**MICAL-like protein 1 (Micall1), Mus musculus [Q8BGT6]**

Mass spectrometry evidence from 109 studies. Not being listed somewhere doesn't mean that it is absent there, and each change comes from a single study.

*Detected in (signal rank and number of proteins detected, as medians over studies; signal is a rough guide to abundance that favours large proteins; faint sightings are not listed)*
naive CD4+ T cells; rank 1400 of 4500 (1 study)
primary neurons; rank 2100 of 9200 (1 study)
E0771 cells; rank 2000 of 6000 (1 study)
spinal cord; rank 2000 of 5300 (2 studies, 1300 to 2700)
cortical GFP-negative cells; rank 1900 of 4700 (1 study)
forebrain; rank 2500 of 7600 (1 study)
glomeruli; rank 3000 of 9700 (1 study)
bEnd.3 cells; rank 2400 of 5300 (2 studies, 1900 to 2900)
heart; rank 2100 of 4100 (5 studies, 1600 to 4100)
cortical neurons; rank 3100 of 8600 (1 study)
striatum; rank 3000 of 7800 (3 studies, 2800 to 4000)
podocytes; rank 3000 of 7400 (1 study)
thalamus; rank 3400 of 8800 (1 study)
glomerular endothelial cells; rank 2300 of 4000 (1 study)
lung fibroblasts; rank 3200 of 7100 (1 study)
corpus callosum; rank 2700 of 4500 (1 study)
skeletal muscle; rank 3300 of 6600 (2 studies, 1000 to 5600)
heart left ventricle; rank 2900 of 5100 (1 study)
induced regulatory T cells; rank 2600 of 3800 (1 study)
adipose tissue; rank 3500 of 6500 (1 study)
glomerulus; rank 3400 of 6300 (1 study)
diaphragm; rank 3400 of 6100 (1 study)
hippocampus; rank 3600 of 6700 (9 studies, middle half 3300 to 4200)
pericytes; rank 3100 of 5000 (1 study)
brain; rank 3700 of 7200 (10 studies, middle half 3600 to 3900)
cerebral cortex; rank 3700 of 7100 (4 studies, 3000 to 3800)
kidney glomerulus; rank 4200 of 8800 (1 study)
liver; rank 3700 of 6500 (5 studies, 3200 to 5800)
cerebellum; rank 3800 of 6300 (2 studies, 3500 to 4000)
paw skin; rank 4000 of 6900 (2 studies, 3700 to 4300)
embryonic fibroblasts; rank 4100 of 6900 (7 studies, 3300 to 6000)
nucleus accumbens; rank 3600 of 5400 (1 study)
embryo head; rank 4300 of 7400 (1 study)
small cell lung cancer cells; rank 3900 of 5700 (1 study)
B16 cells; rank 3800 of 5600 (1 study)
bone marrow-derived macrophages; rank 4400 of 7200 (2 studies, 4200 to 4500)
prefrontal cortex; rank 4200 of 6300 (2 studies, 3900 to 4400)
blood myeloid cells; rank 4100 of 6000 (1 study)
thoracic aorta; rank 4700 of 7900 (1 study)
CD4+ T cells; rank 4400 of 7100 (2 studies, 4400 to 4500)
kidney; rank 5100 of 9200 (2 studies, 4800 to 5400)
cytotoxic T cells; rank 4300 of 6600 (1 study)
mast cells; rank 4300 of 6600 (1 study)
Hepa 1-6 cells; rank 4700 of 7800 (1 study)
retina; rank 4700 of 7500 (2 studies, 4400 to 5000)
cortex; rank 4500 of 6700 (1 study)
pancreas; rank 4800 of 7400 (2 studies, 4200 to 5400)
MutuDC cells; rank 4500 of 6400 (1 study)
B16-F10 cells; rank 4800 of 7400 (1 study)
fibroblasts; rank 5100 of 7900 (1 study)
CD8+ T cells; rank 4700 of 6800 (1 study)
stomach; rank 4900 of 7100 (1 study)
Th2 cells; rank 5000 of 7200 (1 study)
lung; rank 5700 of 9700 (1 study)
hepatoma cells; rank 5800 of 8600 (1 study)

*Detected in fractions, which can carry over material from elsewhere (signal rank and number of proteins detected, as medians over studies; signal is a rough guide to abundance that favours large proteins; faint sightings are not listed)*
brain and spinal cord, myelin; rank 1200 of 4400 (1 study)

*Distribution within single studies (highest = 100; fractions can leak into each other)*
brain 100, kidney 60, liver 49
tectum 100, striatum 94, septum 70, frontal cortex 59, down to olfactory bulb 46

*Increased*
splenic CD23+ B cells from mice, purified and stimulated in vitro; TLR9 ligand added vs none, in wild-type B cells stimulated with anti-IgM and anti-CD40: 1.4-fold (n=4)
splenic CD23+ B cells from mice, purified and stimulated in vitro; TLR9 ligand added vs none, in Rock1 knockout B cells stimulated with anti-IgM and anti-CD40: 1.4-fold (n=4)
mouse EPP2 pancreatic cancer cells with doxycycline-induced Cas9; Elp3 knockout vs control, both DMSO: 1.6-fold (n=5)
mouse EPP2 pancreatic cancer cells with doxycycline-induced Cas9; Ctu1 knockout vs control, both with 50 nM rapamycin: 1.8-fold (n=5)
mouse EPP2 pancreatic cancer cells with doxycycline-induced Cas9; Elp3 knockout vs control, both with 50 nM rapamycin: 1.8-fold (n=5)
mouse EPP2 pancreatic cancer cells with doxycycline-induced Cas9; 50 nM rapamycin (40 h) vs DMSO in Ctu1 knockout cells: 2-fold (n=5)
mouse EPP2 pancreatic cancer cells with doxycycline-induced Cas9; 50 nM rapamycin (40 h) vs DMSO in Elp3 knockout cells: 1.6-fold (n=5)
immortalized adult-derived mouse microglial (IMG) cells; LPS (24 h) vs untreated, in wild type cells: 1.8-fold (n=3)
cultured primary mouse mast cells; IgE and IL-4 vs untreated: 1.5-fold (n=4)
RAW264.7-Dox-Cas9 mouse macrophage cells with Cas9 induced by doxycycline; LPS vs untreated, in ROSA control knockout cells: 1.7-fold (n=3)

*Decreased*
primary B cells from mouse lymph nodes; activated vs naive: 4.7-fold (n=3)
B cells purified from lymph nodes of adult C57BL/6 mice; anti-IgM (40 h) vs naive: 1.8-fold (n=3)
B cells purified from lymph nodes of adult C57BL/6 mice; anti-IgM + anti-CD40 (40 h) vs naive: 2.3-fold (n=3)
B cells purified from lymph nodes of adult C57BL/6 mice; anti-IgM + anti-CD40 + IL-4 (40 h) vs naive: 1.8-fold (n=3)
B cells purified from lymph nodes of adult C57BL/6 mice; anti-IgM + IL-4 (40 h) vs naive: 1.6-fold (n=3)
brainstem of 10-day-old mice; Pex2 knockout vs control: 1.7-fold (n=5)
EpCAM+ colonic epithelial cells sorted from distal colon of C57BL/6 mice; wild-type C. rodentium-attached cells (6 dpi) vs uninfected: 1.4-fold (n=3)
EpCAM+ colonic epithelial cells sorted from distal colon of C57BL/6 mice; CRM12 C. rodentium-attached cells (6 dpi) vs uninfected: 1.5-fold (n=3)
allograft tumors of mouse melanoma cells grown in C57BL/6 mice; Ndufs4 knockout vs non-targeting control: 1.4-fold (n=4)
phagosomes isolated from RAW264.7 mouse macrophages; IFN-γ activation vs resting: quantified only in resting (n=3)
back skin of mice; old vs young: 2.1-fold (n=4)

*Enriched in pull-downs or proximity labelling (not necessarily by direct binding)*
streptavidin pull-downs of TurboID-biotinylated proteins from hippocampus-cortex of adult C57BL/6J mice expressing TurboID in neurons after 5 days of biotin in drinking water; BIN1 isoform 1-TurboID vs cytosolic TurboID proximity labeling: 2.2-fold (n=9)
streptavidin pull-downs of TurboID-biotinylated proteins from mouse N2a neuroblastoma cells stably expressing TurboID, labelled with 50 µM biotin for 30 min; BIN1 isoform 1-TurboID vs cytosolic TurboID proximity labeling: 3.4-fold (n=3)

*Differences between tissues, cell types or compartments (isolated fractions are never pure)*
Mus musculus; kidney vs brain: 1.7-fold lower (n=2)
Mus musculus; liver vs brain: 2.1-fold lower (n=2)
Mus musculus; mesangial cells vs endothelial cells: quantified only in endothelial (n=5)
Mus musculus T-cell blasts; exosomes vs parental cell lysate: 13-fold higher (n=3)

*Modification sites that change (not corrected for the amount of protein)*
S305 phosphorylation (Q8BGT6): left ventricle tissue of adult mice; enalapril and metoprolol vs saline, in sham-operated mice: 3.2-fold lower (n=6)
S480 phosphorylation (Q8BGT6): ULK1/ULK2 double knockout mouse embryonic fibroblasts; HBSS starvation (1 h) vs fed DMEM, in ULK1-re-expressing cells: 2.9-fold higher (n=5)
S480 phosphorylation (Q8BGT6): mouse NMuMG mammary epithelial cells stably expressing the indicated construct; Fgfr2 lacking exon 18 overexpression vs GFP: 1.8-fold higher (n=4)
S481 phosphorylation (Q8BGT6): ULK1/ULK2 double knockout mouse embryonic fibroblasts; HBSS starvation (1 h) vs fed DMEM, in ULK1-re-expressing cells: 3-fold higher (n=5)
S494 phosphorylation (Q8BGT6): mouse Ba/F3 pro-B cells expressing JAK2; JAK2 V617F vs wild-type JAK2, both untreated: 1.9-fold lower (n=4)
S494 phosphorylation (Q8BGT6): mouse Ba/F3 pro-B cells expressing JAK2; EPO vs untreated, wild-type JAK2: 2.8-fold lower (n=4)
S494 phosphorylation (Q8BGT6): ULK1/ULK2 double knockout mouse embryonic fibroblasts; HBSS starvation (1 h) vs fed DMEM, in ULK1-re-expressing cells: 3.4-fold higher (n=5)
S496 phosphorylation (Q8BGT6): mouse Ba/F3 pro-B cells expressing JAK2; JAK2 V617F vs wild-type JAK2, both untreated: 2-fold lower (n=4)
S496 phosphorylation (Q8BGT6): mouse Ba/F3 pro-B cells expressing JAK2; EPO vs untreated, wild-type JAK2: 1.9-fold lower (n=4)
S496 phosphorylation (Q8BGT6): mouse Ba/F3 pro-B cells expressing JAK2 V617F; Ybx1 shRNA knockdown vs non-targeting shRNA: 1.7-fold higher (n=4)
S496 phosphorylation (Q8BGT6): mouse Ba/F3 cells expressing FLT3-ITD with the insertion in the juxtamembrane domain; quizartinib (24 h) vs untreated: 2-fold higher (n=4)
S496 phosphorylation (Q8BGT6): ULK1/ULK2 double knockout mouse embryonic fibroblasts; HBSS starvation (1 h) vs fed DMEM, in ULK1-re-expressing cells: 2.4-fold higher (n=5)
S496 phosphorylation (Q8BGT6): mouse NIH3T3 cell clones stably expressing human Erk1; day 3 vs day 1 after plating, wild-type Erk1: 2.3-fold lower (n=3)
S496 phosphorylation (Q8BGT6): mouse NIH3T3 cell clones stably expressing human Erk1; day 3 vs day 1 after plating, Erk1 R84H: 8.9-fold lower (n=3)
S496 phosphorylation (Q8BGT6): mouse NIH3T3 cell clones stably expressing human Erk1; BVD-523 vs no inhibitor, Erk1 R84S, day 3: 4.3-fold lower (n=3)
S628 phosphorylation (Q8BGT6): mouse 3T3-L1 adipocytes differentiated in culture; chronic insulin vs untreated, both insulin-stimulated: 1.7-fold higher (n=4)
S628 phosphorylation (Q8BGT6): mouse 3T3-L1 adipocytes differentiated in culture; dexamethasone vs untreated, both insulin-stimulated: 2.2-fold higher (n=4)
S628 phosphorylation (Q8BGT6): mouse Ba/F3 pro-B cells expressing JAK2; ruxolitinib and EPO vs EPO alone, wild-type JAK2: 1.7-fold higher (n=4)
S647 phosphorylation (Q8BGT6): mouse 3T3-L1 adipocytes differentiated in culture; chronic insulin vs untreated, both insulin-stimulated: 1.6-fold higher (n=4)
S647 phosphorylation (Q8BGT6): mouse Ba/F3 pro-B cells expressing JAK2; JAK2 V617F vs wild-type JAK2, both untreated: 1.6-fold lower (n=4)
S647 phosphorylation (Q8BGT6): mouse Ba/F3 pro-B cells expressing JAK2 V617F; Ybx1 shRNA knockdown vs non-targeting shRNA: 1.6-fold higher (n=4)
S647 phosphorylation (Q8BGT6): mouse Ba/F3 cells expressing FLT3-ITD with the insertion in the juxtamembrane domain; quizartinib (24 h) vs untreated: 1.9-fold higher (n=4)
S647 phosphorylation (Q8BGT6): ULK1/ULK2 double knockout mouse embryonic fibroblasts; HBSS starvation (1 h) vs fed DMEM, in ULK1-re-expressing cells: 1.7-fold higher (n=5)
S647 phosphorylation (Q8BGT6): quiescent primary lung fibroblasts from mice, grown to confluence in culture; 32 °C vs 37 °C, both in 350 mOsm/l medium: 1.7-fold higher (n=2)
S647 phosphorylation (Q8BGT6): mouse NIH3T3 cell clones stably expressing human Erk1; day 3 vs day 1 after plating, Erk1 R84H: 3.2-fold lower (n=3)
S649 phosphorylation (Q8BGT6): mouse Ba/F3 pro-B cells expressing JAK2; EPO vs untreated, wild-type JAK2: 2.6-fold lower (n=4)
S651 phosphorylation (Q8BGT6): mouse 3T3-L1 adipocytes differentiated in culture; chronic insulin vs untreated, both insulin-stimulated: 1.6-fold higher (n=4)
S651 phosphorylation (Q8BGT6): mouse Ba/F3 pro-B cells expressing JAK2; JAK2 V617F vs wild-type JAK2, both untreated: 2.5-fold lower (n=4)
S651 phosphorylation (Q8BGT6): mouse Ba/F3 pro-B cells expressing JAK2; EPO vs untreated, wild-type JAK2: 2.9-fold lower (n=4)
S651 phosphorylation (Q8BGT6): mouse Ba/F3 pro-B cells expressing JAK2; ruxolitinib and EPO vs EPO alone, wild-type JAK2: 2.3-fold higher (n=4)
S651 phosphorylation (Q8BGT6): mouse Ba/F3 cells expressing FLT3-ITD with the insertion in the juxtamembrane domain; quizartinib (24 h) vs untreated: 2-fold higher (n=4)
S651 phosphorylation (Q8BGT6): cultured hippocampal neurons from mouse embryos (DIV21); high KCl (56 mM, 5 min) vs low KCl (5.6 mM, 5 min): 1.7-fold lower (n=4)
T132 phosphorylation (Q8BGT6): mouse 3T3-L1 adipocytes differentiated in culture; dexamethasone vs untreated, both unstimulated: 6.7-fold higher (n=4)
T311 phosphorylation (Q8BGT6): mouse Ba/F3 cells expressing FLT3-ITD with the insertion in the juxtamembrane domain; quizartinib (24 h) vs untreated: 2.7-fold higher (n=4)
T311 phosphorylation (Q8BGT6): ULK1/ULK2 double knockout mouse embryonic fibroblasts; HBSS starvation (1 h) vs fed DMEM, in ULK1-re-expressing cells: 2.2-fold higher (n=5)
T311 phosphorylation (Q8BGT6): quiescent primary lung fibroblasts from mice, grown to confluence in culture; 32 °C vs 37 °C, both in 350 mOsm/l medium: 1.4-fold higher (n=2)
T477 phosphorylation (Q8BGT6): mouse Ba/F3 pro-B cells expressing JAK2; EPO vs untreated, wild-type JAK2: 2.2-fold lower (n=4)
T477 phosphorylation (Q8BGT6): mouse Ba/F3 pro-B cells expressing JAK2; ruxolitinib and EPO vs EPO alone, wild-type JAK2: 2.9-fold higher (n=4)
T477 phosphorylation (Q8BGT6): ULK1/ULK2 double knockout mouse embryonic fibroblasts; HBSS starvation (1 h) vs fed DMEM, in ULK1-re-expressing cells: 3-fold higher (n=5)
T477 and/or S481 phosphorylation (Q8BGT6): mouse 3T3-L1 adipocytes differentiated in culture; LY2090314 (100 nM, 20 min) vs DMSO: quantified only in DMSO control (n=4)
Y751 phosphotyrosine (Q8BGT6): mouse NMuMG mammary epithelial cells stably expressing the indicated construct; Fgfr2 lacking exon 18 vs full-length Fgfr2: 4.8-fold higher (n=3)